# Mouse serum metabolites after four weeks of intermediate-dose carbon tetrachloride

Mice were injected intraperitoneally with 5% carbon tetrachloride (CCl4) in olive oil three times a week for four weeks and were compared with vehicle-injected controls. Serum was collected 24 hours after the last dose. Liver CYP2E1 activates CCl4 to radicals that damage hepatocytes, and repeated exposure models chronic liver injury with fibrosis.

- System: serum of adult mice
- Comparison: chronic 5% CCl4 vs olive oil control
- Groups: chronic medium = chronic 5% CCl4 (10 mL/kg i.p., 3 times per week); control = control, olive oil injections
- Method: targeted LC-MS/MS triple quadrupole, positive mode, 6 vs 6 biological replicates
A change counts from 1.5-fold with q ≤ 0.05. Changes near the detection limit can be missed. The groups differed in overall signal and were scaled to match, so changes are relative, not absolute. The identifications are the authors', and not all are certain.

Of 76 compounds compared, 13 were higher and 16 lower in “chronic medium” than in “control”.

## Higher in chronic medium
- Tryptamine  39×, 6/6 agree, q=5e-05
- Ornithine  4.9×, 6/6 agree, q=2e-06
- Glutamic acid  3.1×, 6/6 agree, q=0.0007
- Kynurenine  2.7×, 6/6 agree, q=5e-05
- trans-4-Hydroxyproline  2.4×, 6/6 agree, q=0.0007
- Isoleucine  2.3×, 6/6 agree, q=0.0009
- Indole-3-propionic acid  2.3×, 5/6 agree, q=0.008
- Leucine  2.3×, 6/6 agree, q=0.001
- Phenylalanine  2.2×, 6/6 agree, q=0.0003
- Biotin  2.2×, 6/6 agree, q=0.009
- Betaine  2×, 6/6 agree, q=0.0008
- Citrulline  1.6×, 6/6 agree, q=0.0008
- Normetanephrine  1.6×, 6/6 agree, q=0.003

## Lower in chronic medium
- Hypoxanthine  40×, 6/6 agree, q=2e-07
- Inosine  11×, 6/6 agree, q=5e-05
- Adenosine  7.5×, 6/6 agree, q=0.004
- Uracil  3.4×, 6/6 agree, q=8e-05
- Arginine  3.1×, 6/6 agree, q=0.0003
- beta-Sitosterol  2.9×, 6/6 agree, q=0.01
- Stearic acid  2.5×, 6/6 agree, q=8e-05
- Cytidine  2.5×, 6/6 agree, q=0.0002
- Taurine  2×, 6/6 agree, q=0.0003
- 5-Methylcytidine  1.9×, 6/6 agree, q=0.0003
- Dopamine  1.8×, 6/6 agree, q=0.002
- Sphinganine  1.7×, 6/6 agree, q=0.02
- Creatinine  1.7×, 6/6 agree, q=0.0003
- Cysteic acid  1.6×, 6/6 agree, q=0.0004
- Pipecolic acid  1.6×, 6/6 agree, q=0.002
- Choline  1.6×, 6/6 agree, q=0.001

Purine nucleosides and bases drop sharply: hypoxanthine, inosine and adenosine. Ornithine and citrulline rise while arginine falls, which fits release of liver arginase. Tryptamine is near its detection limit in controls, so its large fold change is approximate.